Title: Sus scrofa B box and SPRY domain-containing protein isoform 2 (BSPRY)

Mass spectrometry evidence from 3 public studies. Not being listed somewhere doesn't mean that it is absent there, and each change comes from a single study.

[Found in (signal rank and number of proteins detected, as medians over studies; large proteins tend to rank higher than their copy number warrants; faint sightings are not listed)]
- cecum: no. 1500 of 3500 (1 study)
- distal colon: no. 1500 of 3200 (1 study)
- jejunum: no. 1900 of 3500 (1 study)
- anterior pituitary cells: no. 2600 of 6400 (1 study)
- ileum: no. 2000 of 3300 (1 study)
- pancreatic ductal organoids: no. 4800 of 8300 (1 study)